si:ch211-5k11.8 (Hemoglobin subunit alpha), Danio rerio [Q6ZM17]

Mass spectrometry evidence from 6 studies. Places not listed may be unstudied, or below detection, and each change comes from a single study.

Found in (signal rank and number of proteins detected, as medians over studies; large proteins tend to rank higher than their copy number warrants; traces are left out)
heart atrium — #3 of 830 (1 study)
medulla oblongata — #3 of 580 (1 study)
telencephalon — #5 of 700 (1 study)
testis — #7 of 1100 (1 study)
tectum and habenula — #8 of 720 (1 study)
heart — #13 of 1200 (1 study)
eye — #33 of 2700 (1 study)
liver — #43 of 3000 (2 studies, 2 to 84)